**hscB Co-chaperone protein HscB in Escherichia coli**

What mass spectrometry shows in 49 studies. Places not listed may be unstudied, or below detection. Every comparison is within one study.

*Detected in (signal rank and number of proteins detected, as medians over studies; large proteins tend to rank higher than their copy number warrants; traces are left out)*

  cultured cells (Escherichia coli with Escherichia virus T7) | no. 820 of 2700 (1 study)
  cultured cells (Escherichia coli with Escherichia phage hildybeyeler) | no. 1000 of 2400 (1 study)
  cultured cells | no. 960 of 1900 (42 studies, middle half 680 to 1100)
  biofilm | no. 1400 of 2400 (1 study)

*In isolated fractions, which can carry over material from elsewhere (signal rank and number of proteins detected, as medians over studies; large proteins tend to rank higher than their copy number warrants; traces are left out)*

  cultured cells, insoluble fraction | no. 430 of 2200 (1 study)
  cultured cells, soluble fraction | no. 520 of 2100 (1 study)

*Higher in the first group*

  L31 deletion vs wild type — Escherichia coli K-12 MG1655 cells — 1.7-fold (n=3)
  dnaKJ deletion vs wild type — Escherichia coli MG1655 cells grown in LB — 1.5-fold (n=2)
  editing-deficient IleRS vs wild-type IleRS, both with clpB deletion and valine added — Escherichia coli K-12 cells — 1.7-fold (n=4)
  editing-deficient IleRS vs wild-type IleRS, both with clpB deletion and norvaline added — Escherichia coli K-12 cells — 1.7-fold (n=4)
  valine added vs no addition, editing-deficient IleRS with clpB deletion — Escherichia coli K-12 cells — 1.6-fold (n=4)
  valine added vs no addition, editing-deficient IleRS — Escherichia coli K-12 cells — 1.5-fold (n=4)
  nitroxoline-resistant mutant M7 vs wild type — Escherichia coli ATCC 25922 grown to early stationary phase in Mueller-Hinton broth — 1.6-fold (n=4)
  2,2'-dipyridyl (iron chelation) vs no chelator, in tusA deletion — Escherichia coli BW25113 cells grown anaerobically in LB with nitrate — 1.5-fold (n=3)
  evolved K4Me1 vs K4e parental strain — engineered formatotrophic Escherichia coli K4 strains — 2.4-fold (n=3)
  evolved K4Me2 vs K4e parental strain — engineered formatotrophic Escherichia coli K4 strains — 1.9-fold (n=3)

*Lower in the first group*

  early stationary phase vs exponential phase — Escherichia coli K-12 DH5α cells grown in M9LB medium — 1.7-fold (n=3)
  5x rnpA49 amplification vs rnpA49 parent, both at 40 C — Escherichia coli K-12 MG1655 cultures — 1.4-fold (n=2)